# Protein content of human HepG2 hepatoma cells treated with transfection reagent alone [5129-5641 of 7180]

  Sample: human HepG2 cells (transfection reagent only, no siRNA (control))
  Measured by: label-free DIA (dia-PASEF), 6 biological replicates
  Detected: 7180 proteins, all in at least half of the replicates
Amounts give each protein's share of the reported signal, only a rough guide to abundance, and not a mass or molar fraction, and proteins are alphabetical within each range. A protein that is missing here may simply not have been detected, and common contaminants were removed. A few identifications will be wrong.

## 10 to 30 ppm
  AAGAB Alpha- and gamma-adaptin-binding protein p34
  ABITRAM Protein Abitram
  ABR Active breakpoint cluster region-related protein
  ADGRL2 Adhesion G protein-coupled receptor L2
  AFG2A ATPase family gene 2 protein homolog A
  AFMID Kynurenine formamidase
  AGO1 Protein argonaute-1
  AIF1L Allograft inflammatory factor 1-like
  ALG14 UDP-N-acetylglucosamine transferase subunit ALG14
  AMZ2 Archaemetzincin-2
  ANAPC5 Anaphase-promoting complex subunit 5
  ANKRD28 Serine/threonine-protein phosphatase 6 regulatory ankyrin repeat subunit A
  ANKRD54 Ankyrin repeat domain-containing protein 54
  AP1S2 AP-1 complex subunit sigma-2
  ARHGEF12 Rho guanine nucleotide exchange factor 12
  ARID4B AT-rich interactive domain-containing protein 4B
  ARIH2 E3 ubiquitin-protein ligase ARIH2
  ARL5B ADP-ribosylation factor-like protein 5B
  ASDURF ASNSD1 upstream open reading frame protein
  ASF1B Histone chaperone ASF1B
  ASMTL Probable bifunctional dTTP/UTP pyrophosphatase/methyltransferase protein
  ASPHD1 Aspartate beta-hydroxylase domain-containing protein 1
  ASXL2 Putative Polycomb group protein ASXL2
  ATAT1 Alpha-tubulin N-acetyltransferase 1
  ATG7 Ubiquitin-like modifier-activating enzyme ATG7
  ATP13A3 Polyamine-transporting ATPase 13A3
  ATXN1L Ataxin-1-like
  ATXN3 Ataxin-3
  B3GALT6 Beta-1,3-galactosyltransferase 6
  B3GNT2 N-acetyllactosaminide beta-1,3-N-acetylglucosaminyltransferase 2
  B4GALT3 Beta-1,4-galactosyltransferase 3
  B4GALT4 Beta-1,4-galactosyltransferase 4
  BAD Bcl2-associated agonist of cell death
  BANP Protein BANP
  BCL10 B-cell lymphoma/leukemia 10
  BCL2L13 Bcl-2-like protein 13
  BCL9L B-cell CLL/lymphoma 9-like protein
  BCR Breakpoint cluster region protein
  BLOC1S5 Biogenesis of lysosome-related organelles complex 1 subunit 5
  BMI1 Polycomb complex protein BMI-1
  BMP2K BMP-2-inducible protein kinase
  BNIP3 BCL2/adenovirus E1B 19 kDa protein-interacting protein 3
  BOLA3 BolA-like protein 3
  BRD9 Bromodomain-containing protein 9
  C1orf198 Uncharacterized protein C1orf198
  C3orf33 Protein C3orf33
  C4BPA C4b-binding protein alpha chain
  C6orf47 Uncharacterized protein C6orf47
  CA13 Carbonic anhydrase 13
  CAMK1 Calcium/calmodulin-dependent protein kinase type 1
  CAMKMT Calmodulin-lysine N-methyltransferase
  CAPN15 Calpain-15
  CARNMT1 Carnosine N-methyltransferase
  CASP9 Caspase-9
  CAVIN1 Caveolae-associated protein 1
  CBL E3 ubiquitin-protein ligase CBL
  CBLB E3 ubiquitin-protein ligase CBL-B
  CBLL1 E3 ubiquitin-protein ligase Hakai
  CCDC127 Coiled-coil domain-containing protein 127
  CCDC97 Coiled-coil domain-containing protein 97
  CCNY Cyclin-Y
  CCPG1 Cell cycle progression protein 1
  CD9 CD9 antigen
  CDC23 Cell division cycle protein 23 homolog
  CDC37L1 Hsp90 co-chaperone Cdc37-like 1
  CDC45 Cell division control protein 45 homolog
  CDCA2 Cell division cycle-associated protein 2
  CDCA3 Cell division cycle-associated protein 3
  CDH1 Cadherin-1
  CDK13 Cyclin-dependent kinase 13
  CDK5RAP2 CDK5 regulatory subunit-associated protein 2
  CDK8 Cyclin-dependent kinase 8
  CENPU Centromere protein U
  CEP170B Centrosomal protein of 170 kDa protein B
  CEP192 Centrosomal protein of 192 kDa
  CERS1 Ceramide synthase 1
  CERS4 Ceramide synthase 4
  CGNL1 Cingulin-like protein 1
  CHEK1 Serine/threonine-protein kinase Chk1
  CHM Rab proteins geranylgeranyltransferase component A 1
  CHUK Inhibitor of nuclear factor kappa-B kinase subunit alpha
  CIC Protein capicua homolog
  CIR1 Corepressor interacting with RBPJ 1
  CKAP2 Cytoskeleton-associated protein 2
  CLASRP CLK4-associating serine/arginine rich protein
  CLCN2 Chloride channel protein 2
  CLN3 Battenin
  CMIP C-Maf-inducing protein
  CMTM6 CKLF-like MARVEL transmembrane domain-containing protein 6
  CNNM2 Metal transporter CNNM2
  CNOT4 CCR4-NOT transcription complex subunit 4
  CNPY4 Protein canopy homolog 4
  COA1 Cytochrome c oxidase assembly factor 1 homolog
  COMMD1 COMM domain-containing protein 1
  COMMD3 COMM domain-containing protein 3
  COMMD6 COMM domain-containing protein 6
  COMMD9 COMM domain-containing protein 9
  COPS7A COP9 signalosome complex subunit 7a
  COX16 Cytochrome c oxidase assembly protein COX16 homolog, mitochondrial
  COX18 Cytochrome c oxidase assembly protein COX18, mitochondrial
  CPEB4 Cytoplasmic polyadenylation element-binding protein 4
  CREBBP CREB-binding protein
  CRELD1 Protein disulfide isomerase CRELD1
  CROT Peroxisomal carnitine O-octanoyltransferase
  CRYZL1 Quinone oxidoreductase-like protein 1
  CTIF CBP80/20-dependent translation initiation factor
  CTNNA2 Catenin alpha-2
  CTU1 Cytoplasmic tRNA 2-thiolation protein 1
  CWF19L2 CWF19-like protein 2
  CYTH1 Cytohesin-1
  DAB2 Disabled homolog 2
  DCAF5 DDB1- and CUL4-associated factor 5
  DCP1B mRNA-decapping enzyme 1B
  DCUN1D3 DCN1-like protein 3
  DDO D-aspartate oxidase
  DERPC Decreased expression in renal and prostate cancer protein
  DGKK Diacylglycerol kinase kappa
  DGLUCY D-glutamate cyclase, mitochondrial
  DHPS Deoxyhypusine synthase
  DHX34 Probable ATP-dependent RNA helicase DHX34
  DHX57 Putative ATP-dependent RNA helicase DHX57
  DIAPH2 Protein diaphanous homolog 2
  DNAJB9 DnaJ homolog subfamily B member 9
  DNAJC17 DnaJ homolog subfamily C member 17
  DNAJC21 DnaJ homolog subfamily C member 21
  DOHH Deoxyhypusine hydroxylase
  DPAGT1 UDP-N-acetylglucosamine--dolichyl-phosphate N-acetylglucosaminephosphotransferase
  DQX1 ATP-dependent RNA helicase homolog DQX1
  DSN1 Kinetochore-associated protein DSN1 homolog
  DTL Denticleless protein homolog
  DTNBP1 Dysbindin
  DUS1L tRNA-dihydrouridine(16/17) synthase [NAD(P)(+)]-like
  EDEM3 ER degradation-enhancing alpha-mannosidase-like protein 3
  EFR3A Protein EFR3 homolog A
  EHBP1L1 EH domain-binding protein 1-like protein 1
  EIF1AD Probable RNA-binding protein EIF1AD
  EIF4EBP2 Eukaryotic translation initiation factor 4E-binding protein 2
  EIF4ENIF1 Eukaryotic translation initiation factor 4E transporter
  ELL RNA polymerase II elongation factor ELL
  ELOVL7 Very long chain fatty acid elongase 7
  EML2 Echinoderm microtubule-associated protein-like 2
  ENPP3 Ectonucleotide pyrophosphatase/phosphodiesterase family member 3
  EOGT EGF domain-specific O-linked N-acetylglucosamine transferase
  EPN2 Epsin-2
  ERCC4 DNA repair endonuclease XPF
  ERF ETS domain-containing transcription factor ERF
  EXOC6 Exocyst complex component 6
  EXOC6B Exocyst complex component 6B
  EXT2 Exostosin-2
  FAM118B Protein FAM118B
  FAM120B Constitutive coactivator of peroxisome proliferator-activated receptor gamma
  FAM241A Uncharacterized protein FAM241A
  FAM83G Protein FAM83G
  FARP2 FERM, ARHGEF and pleckstrin domain-containing protein 2
  FBXO3 F-box only protein 3
  FBXO38 F-box only protein 38
  FBXO6 F-box only protein 6
  FBXO9 F-box only protein 9
  FGFR1 Fibroblast growth factor receptor 1
  FGL1 Fibrinogen-like protein 1
  FIBP Acidic fibroblast growth factor intracellular-binding protein
  FKBP14 Peptidyl-prolyl cis-trans isomerase FKBP14
  FKRP Ribitol 5-phosphate transferase FKRP
  FLAD1 FAD synthase
  FNBP1 Formin-binding protein 1
  FPGS Folylpolyglutamate synthase, mitochondrial
  FYCO1 FYVE and coiled-coil domain-containing protein 1
  FZD5 Frizzled-5
  GABPB1 GA-binding protein subunit beta-1
  GALNT4 Polypeptide N-acetylgalactosaminyltransferase 4
  GCFC2 Intron Large complex component GCFC2
  GDPD1 Lysophospholipase D GDPD1
  GGA3 ADP-ribosylation factor-binding protein GGA3
  GGPS1 Geranylgeranyl pyrophosphate synthase
  GLMN Glomulin
  GNA12 Guanine nucleotide-binding protein subunit alpha-12
  GNAZ Guanine nucleotide-binding protein G(z) subunit alpha
  GNPAT Dihydroxyacetone phosphate acyltransferase
  GPAT3 Glycerol-3-phosphate acyltransferase 3
  GPD1L Glycerol-3-phosphate dehydrogenase 1-like protein
  GPS2 G protein pathway suppressor 2
  GRPEL2 GrpE protein homolog 2, mitochondrial
  GSE1 Genetic suppressor element 1
  GSTM2 Glutathione S-transferase Mu 2
  GXYLT1 Glucoside xylosyltransferase 1
  HAUS5 HAUS augmin-like complex subunit 5
  HEATR6 HEAT repeat-containing protein 6
  HECTD3 E3 ubiquitin-protein ligase HECTD3
  HLA-E HLA class I histocompatibility antigen, alpha chain E
  HSP90AA4P Putative heat shock protein HSP 90-alpha A4
  IFT25 Intraflagellar transport protein 25 homolog
  IFT74 Intraflagellar transport protein 74 homolog
  IFT81 Intraflagellar transport protein 81 homolog
  INO80C INO80 complex subunit C
  INPP1 Inositol polyphosphate 1-phosphatase
  INPP5D Phosphatidylinositol 3,4,5-trisphosphate 5-phosphatase 1
  INTS2 Integrator complex subunit 2
  INTS4 Integrator complex subunit 4
  INTS5 Integrator complex subunit 5
  INTS8 Integrator complex subunit 8
  IPO8 Importin-8
  ITFG1 T-cell immunomodulatory protein
  ITPR1 Inositol 1,4,5-trisphosphate-gated calcium channel ITPR1
  IVNS1ABP Influenza virus NS1A-binding protein
  JADE1 Protein Jade-1
  KATNA1 Katanin p60 ATPase-containing subunit A1
  KATNB1 Katanin p80 WD40 repeat-containing subunit B1
  KCTD5 BTB/POZ domain-containing protein KCTD5
  KDELR2 ER lumen protein-retaining receptor 2
  KIF13A Kinesin-like protein KIF13A
  KIF18B Kinesin-like protein KIF18B
  KIF1C Kinesin-like protein KIF1C
  KIF23 Kinesin-like protein KIF23
  KMT2A Histone-lysine N-methyltransferase 2A
  L1CAM Neural cell adhesion molecule L1
  L3HYPDH Trans-3-hydroxy-L-proline dehydratase
  L3MBTL2 Lethal(3)malignant brain tumor-like protein 2
  LCOR Ligand-dependent corepressor
  LGR5 Leucine-rich repeat-containing G-protein coupled receptor 5
  LIN9 Protein lin-9 homolog
  LPGAT1 Acyl-CoA:lysophosphatidylglycerol acyltransferase 1
  LRCH3 DISP complex protein LRCH3
  LRCH4 Leucine-rich repeat and calponin homology domain-containing protein 4
  LRP10 Low-density lipoprotein receptor-related protein 10
  LRRC8A Volume-regulated anion channel subunit LRRC8A
  LRRFIP2 Leucine-rich repeat flightless-interacting protein 2
  LRSAM1 E3 ubiquitin-protein ligase LRSAM1
  LZTFL1 Leucine zipper transcription factor-like protein 1
  MAFG Transcription factor MafG
  MAGED4 Melanoma-associated antigen D4
  MALSU1 Mitochondrial assembly of ribosomal large subunit protein 1
  MAP2K7 Dual specificity mitogen-activated protein kinase kinase 7
  MAP4K3 Mitogen-activated protein kinase kinase kinase kinase 3
  MAP7D1 MAP7 domain-containing protein 1
  MARK3 MAP/microtubule affinity-regulating kinase 3
  MBD1 Methyl-CpG-binding domain protein 1
  MBIP MAP3K12-binding inhibitory protein 1
  MBNL3 Muscleblind-like protein 3
  MCL1 Induced myeloid leukemia cell differentiation protein Mcl-1
  MCRS1 Microspherule protein 1
  MCUR1 Mitochondrial calcium uniporter regulator 1
  MDM2 E3 ubiquitin-protein ligase Mdm2
  MEA1 Male-enhanced antigen 1
  MED14 Mediator of RNA polymerase II transcription subunit 14
  MED25 Mediator of RNA polymerase II transcription subunit 25
  MED27 Mediator of RNA polymerase II transcription subunit 27
  MEF2D Myocyte-specific enhancer factor 2D
  METAP1D Methionine aminopeptidase 1D, mitochondrial
  METTL2A tRNA N(3)-cytidine methyltransferase METTL2A
  MGAT5 Alpha-1,6-mannosylglycoprotein 6-beta-N-acetylglucosaminyltransferase A
  MICAL1 [F-actin]-monooxygenase MICAL1
  MICALL1 MICAL-like protein 1
  MIDEAS Mitotic deacetylase-associated SANT domain protein
  MINDY3 Ubiquitin carboxyl-terminal hydrolase MINDY-3
  MIS18A Protein Mis18-alpha
  MISP Mitotic interactor and substrate of PLK1
  MKLN1 Muskelin
  MLST8 Target of rapamycin complex subunit LST8
  MMADHC Cobalamin trafficking protein CblD
  MMP15 Matrix metalloproteinase-15
  MND1 Meiotic nuclear division protein 1 homolog
  MPLKIP M-phase-specific PLK1-interacting protein
  MRPL52 Large ribosomal subunit protein mL52
  MSL1 Male-specific lethal 1 homolog
  MSTO1 Protein misato homolog 1
  MTCL2 Microtubule cross-linking factor 2
  MTFR1 Mitochondrial fission regulator 1
  MTFR2 Mitochondrial fission regulator 2
  MTG2 Mitochondrial ribosome-associated GTPase 2
  MTNAP1 Mitochondrial nucleoid-associated protein 1
  MTR Methionine synthase
  MXRA7 Matrix-remodeling-associated protein 7
  MYCBP2 E3 ubiquitin-protein ligase MYCBP2
  MYL9 Myosin regulatory light polypeptide 9
  MYO19 Unconventional myosin-XIX
  MYO5C Unconventional myosin-Vc
  NAA40 N-alpha-acetyltransferase 40
  NAXD ATP-dependent (S)-NAD(P)H-hydrate dehydratase
  NCAPD3 Condensin-2 complex subunit D3
  NCAPH2 Condensin-2 complex subunit H2
  NCK2 Cytoplasmic protein NCK2
  NCOA2 Nuclear receptor coactivator 2
  NDC80 Kinetochore protein NDC80 homolog
  NDUFA3 NADH dehydrogenase [ubiquinone] 1 alpha subcomplex subunit 3
  NECTIN1 Nectin-1
  NEPRO Nucleolus and neural progenitor protein
  NF2 Merlin
  NFKB2 Nuclear factor NF-kappa-B p100 subunit
  NFKBIA NF-kappa-B inhibitor alpha
  NGLY1 Peptide-N(4)-(N-acetyl-beta-glucosaminyl)asparagine amidase
  NKAPD1 Uncharacterized protein NKAPD1
  NLRX1 NLR family member X1
  NME7 Nucleoside diphosphate kinase homolog 7
  NR2F6 Nuclear receptor subfamily 2 group F member 6
  NR5A1 Steroidogenic factor 1
  NSMAF Protein FAN
  NSMCE1 Non-structural maintenance of chromosomes element 1 homolog
  NUDT1 Oxidized purine nucleoside triphosphate hydrolase
  NUFIP1 FMR1-interacting protein NUFIP1
  OIP5 Protein Mis18-beta
  OMA1 Metalloendopeptidase OMA1, mitochondrial
  ORC1 Origin recognition complex subunit 1
  OSGEPL1 tRNA N6-adenosine threonylcarbamoyltransferase, mitochondrial
  OTUD6B Deubiquitinase OTUD6B
  OTUD7B OTU domain-containing protein 7B
  P2RX4 P2X purinoceptor 4
  PAFAH2 Platelet-activating factor acetylhydrolase 2, cytoplasmic
  PALM3 Paralemmin-3
  PANK4 4'-phosphopantetheine phosphatase
  PARG Poly(ADP-ribose) glycohydrolase
  PARP12 Protein mono-ADP-ribosyltransferase PARP12
  PARP16 Protein mono-ADP-ribosyltransferase PARP16
  PARS2 Probable proline--tRNA ligase, mitochondrial
  PCBP4 Poly(rC)-binding protein 4
  PCGF6 Polycomb group RING finger protein 6
  PCNX3 Pecanex-like protein 3
  PDCD2 Programmed cell death protein 2
  PDLIM3 PDZ and LIM domain protein 3
  PFKFB2 6-phosphofructo-2-kinase/fructose-2,6-bisphosphatase 2
  PFKFB4 6-phosphofructo-2-kinase/fructose-2,6-bisphosphatase 4
  PFKM ATP-dependent 6-phosphofructokinase, muscle type
  PHF2 Lysine-specific demethylase PHF2
  PI4K2B Phosphatidylinositol 4-kinase type 2-beta
  PIK3AP1 Phosphoinositide 3-kinase adapter protein 1
  PIK3C2A Phosphatidylinositol 4-phosphate 3-kinase C2 domain-containing subunit alpha
  PIK3R2 Phosphatidylinositol 3-kinase regulatory subunit beta
  PKNOX1 Homeobox protein PKNOX1
  PLCB1 1-phosphatidylinositol 4,5-bisphosphate phosphodiesterase beta-1
  PLCD1 1-phosphatidylinositol 4,5-bisphosphate phosphodiesterase delta-1
  PLEKHM2 Pleckstrin homology domain-containing family M member 2
  PLXNB1 Plexin-B1
  PLXND1 Plexin-D1
  PMM1 Phosphomannomutase 1
  PNISR Arginine/serine-rich protein PNISR
  POLR2D DNA-directed RNA polymerase II subunit RPB4
  POLR2L DNA-directed RNA polymerases I, II, and III subunit RPABC5
  POLR2M DNA-directed RNA polymerase II subunit GRINL1A
  POMGNT1 Protein O-linked-mannose beta-1,2-N-acetylglucosaminyltransferase 1
  PPP1R12C Protein phosphatase 1 regulatory subunit 12C
  PPP1R18 Phostensin
  PPP2R2D Serine/threonine-protein phosphatase 2A 55 kDa regulatory subunit B delta isoform
  PPP2R5C Serine/threonine-protein phosphatase 2A 56 kDa regulatory subunit gamma isoform
  PPP3R1 Calcineurin subunit B type 1
  PPTC7 Protein phosphatase PTC7 homolog
  PRDM10 PR domain zinc finger protein 10
  PRMT6 Protein arginine N-methyltransferase 6
  PRPF39 Pre-mRNA-processing factor 39
  PRTG Protogenin
  PSMB9 Proteasome subunit beta type-9
  PSMC3IP Homologous-pairing protein 2 homolog
  PSMG4 Proteasome assembly chaperone 4
  PTDSS2 Phosphatidylserine synthase 2
  PTGFRN Prostaglandin F2 receptor negative regulator
  PTPN6 Tyrosine-protein phosphatase non-receptor type 6
  PYGM Glycogen phosphorylase, muscle form
  QSER1 Glutamine and serine-rich protein 1
  RAB20 Ras-related protein Rab-20
  RAB2B Ras-related protein Rab-2B
  RAB3B Ras-related protein Rab-3B
  RAB3D Ras-related protein Rab-3D
  RABEP1 Rab GTPase-binding effector protein 1
  RABGAP1L Rab GTPase-activating protein 1-like
  RALGPS2 Ras-specific guanine nucleotide-releasing factor RalGPS2
  RANBP6 Ran-binding protein 6
  RAVER2 Ribonucleoprotein PTB-binding 2
  RBKS Ribokinase
  RBPMS RNA-binding protein with multiple splicing
  RCCD1 RCC1 domain-containing protein 1
  RCOR2 REST corepressor 2
  REEP3 Receptor expression-enhancing protein 3
  RFK Riboflavin kinase
  RHBDD2 Rhomboid domain-containing protein 2
  RHOF Rho-related GTP-binding protein RhoF
  RHPN2 Rhophilin-2
  RINT1 RAD50-interacting protein 1
  RLIG1 RNA ligase 1
  RMND5A E3 ubiquitin-protein transferase RMND5A
  RNASEH1 Ribonuclease H1
  RNASEH2A Ribonuclease H2 subunit A
  RNASEH2C Ribonuclease H2 subunit C
  RNF181 E3 ubiquitin-protein ligase RNF181
  RNF34 E3 ubiquitin-protein ligase RNF34
  RNF5 E3 ubiquitin-protein ligase RNF5
  RP9 Retinitis pigmentosa 9 protein
  RPAP1 RNA polymerase II-associated protein 1
  RPL22L1 Ribosomal protein eL22-like
  RPL26L1 Ribosomal protein uL24-like
  RPS6KB2 Ribosomal protein S6 kinase beta-2
  RUSC1 AP-4 complex accessory subunit RUSC1
  RXRB Retinoic acid receptor RXR-beta
  S100A4 Protein S100-A4
  SAAL1 Protein SAAL1
  SCAF1 Splicing factor, arginine/serine-rich 19
  SCAP Sterol regulatory element-binding protein cleavage-activating protein
  SDHAF3 Succinate dehydrogenase assembly factor 3, mitochondrial
  SEC14L2 SEC14-like protein 2
  SEC61A2 Protein transport protein Sec61 subunit alpha isoform 2
  SELENOS Selenoprotein S
  SERINC1 Serine incorporator 1
  SH2D4A SH2 domain-containing protein 4A
  SHOC2 Leucine-rich repeat protein SHOC-2
  SINHCAF SIN3-HDAC complex-associated factor
  SIRT2 NAD-dependent protein deacetylase sirtuin-2
  SLC12A2 Solute carrier family 12 member 2
  SLC12A9 Solute carrier family 12 member 9
  SLC20A1 Sodium-dependent phosphate transporter 1
  SLC25A17 Peroxisomal membrane protein PMP34
  SLC35C1 GDP-fucose transporter 1
  SLC35D1 Nucleotide sugar transporter SLC35D1
  SLC39A10 Zinc transporter ZIP10
  SLC49A4 Solute carrier family 49 member 4
  SLC7A6 Y+L amino acid transporter 2
  SLC9A8 Sodium/hydrogen exchanger 8
  SMAD5 Mothers against decapentaplegic homolog 5
  SMAP Small acidic protein
  SMYD2 N-lysine methyltransferase SMYD2
  SNX15 Sorting nexin-15
  SNX30 Sorting nexin-30
  SNX33 Sorting nexin-33
  SNX8 Sorting nexin-8
  SOAT2 Sterol O-acyltransferase 2
  SOS1 Son of sevenless homolog 1
  SOX5 Transcription factor SOX-5
  SP2 Transcription factor Sp2
  SPEN Msx2-interacting protein
  SPRED2 Sprouty-related, EVH1 domain-containing protein 2
  SREBF2 Sterol regulatory element-binding protein 2
  SRSF8 Serine/arginine-rich splicing factor 8
  STAT2 Signal transducer and activator of transcription 2
  STK25 Serine/threonine-protein kinase 25
  STK38 Serine/threonine-protein kinase 38
  SVIP Small VCP/p97-interacting protein
  TAB2 TGF-beta-activated kinase 1 and MAP3K7-binding protein 2
  TACC2 Transforming acidic coiled-coil-containing protein 2
  TADA3 Transcriptional adapter 3
  TAF1 Transcription initiation factor TFIID subunit 1
  TAF2 Transcription initiation factor TFIID subunit 2
  TAF3 Transcription initiation factor TFIID subunit 3
  TAOK3 Serine/threonine-protein kinase TAO3
  TARS3 Threonine--tRNA ligase 2, cytoplasmic
  TASOR2 Protein TASOR 2
  TBC1D13 TBC1 domain family member 13
  TCIRG1 V-type proton ATPase 116 kDa subunit a 3
  TDRKH Tudor and KH domain-containing protein
  TDRP Testis development-related protein
  TGFB1 Transforming growth factor beta-1 proprotein
  TGFBR1 TGF-beta receptor type-1
  TGFBRAP1 Transforming growth factor-beta receptor-associated protein 1
  THEM4 Acyl-coenzyme A thioesterase THEM4
  TIPIN TIMELESS-interacting protein
  TLK2 Serine/threonine-protein kinase tousled-like 2
  TM2D3 TM2 domain-containing protein 3
  TMEM120A Transmembrane protein 120A
  TMEM128 Transmembrane protein 128
  TMEM14B Transmembrane protein 14B
  TMEM59 Transmembrane protein 59
  TMEM63A Mechanosensitive cation channel TMEM63A
  TMEM63B Mechanosensitive cation channel TMEM63B
  TMLHE Trimethyllysine dioxygenase, mitochondrial
  TMSB4X Thymosin beta-4
  TOR4A Torsin-4A
  TP53BP2 Apoptosis-stimulating of p53 protein 2
  TPM2 Tropomyosin beta chain
  TPRG1L Tumor protein p63-regulated gene 1-like protein
  TPRN Taperin
  TRAFD1 TRAF-type zinc finger domain-containing protein 1
  TRAPPC8 Trafficking protein particle complex subunit 8
  TRIM15 E3 ubiquitin-protein ligase TRIM15
  TRIM4 E3 ubiquitin-protein ligase TRIM4
  TRIT1 tRNA dimethylallyltransferase
  TTC14 Tetratricopeptide repeat protein 14
  TTC7A Tetratricopeptide repeat protein 7A
  TTF1 Transcription termination factor 1
  TTPAL Alpha-tocopherol transfer protein-like
  TUSC2 Tumor suppressor candidate 2
  TUT1 Speckle targeted PIP5K1A-regulated poly(A) polymerase
  TXNDC15 Thioredoxin domain-containing protein 15
  TYSND1 Peroxisomal leader peptide-processing protease
  TYW3 tRNA wybutosine-synthesizing protein 3 homolog
  TYW5 tRNA wybutosine-synthesizing protein 5
  UBA7 Ubiquitin-like modifier-activating enzyme 7
  UBE2C Ubiquitin-conjugating enzyme E2 C
  UBE2T Ubiquitin-conjugating enzyme E2 T
  UBE3C Ubiquitin-protein ligase E3C
  UBL7 Ubiquitin-like protein 7
  UBP1 Upstream-binding protein 1
  UBR1 E3 ubiquitin-protein ligase UBR1
  UBTD2 Ubiquitin domain-containing protein 2
  UNC13D Protein unc-13 homolog D
  UQCRH Cytochrome b-c1 complex subunit 6, mitochondrial
  USP22 Ubiquitin carboxyl-terminal hydrolase 22
  USP32 Ubiquitin carboxyl-terminal hydrolase 32
  USP40 Ubiquitin carboxyl-terminal hydrolase 40
  UTP23 rRNA-processing protein UTP23 homolog
  VAMP5 Vesicle-associated membrane protein 5
  VPS18 Vacuolar protein sorting-associated protein 18 homolog
  VPS37C Vacuolar protein sorting-associated protein 37C
  VRK3 Serine/threonine-protein kinase VRK3
  WDR13 WD repeat-containing protein 13
  WDR73 Integrator complex assembly factor WDR73
  WIPI1 WD repeat domain phosphoinositide-interacting protein 1
  WRAP53 Telomerase Cajal body protein 1
  XPO6 Exportin-6
  XRN1 5'-3' exoribonuclease 1
  YEATS2 YEATS domain-containing protein 2
  YPEL5 Protein yippee-like 5
  ZC3H12A Endoribonuclease ZC3H12A
  ZDHHC13 Palmitoyltransferase ZDHHC13
  ZMYND11 Zinc finger MYND domain-containing protein 11
  ZNF316 Zinc finger protein 316
  ZNF48 Zinc finger protein 48
  ZNF592 Zinc finger protein 592
  ZNF668 Zinc finger protein 668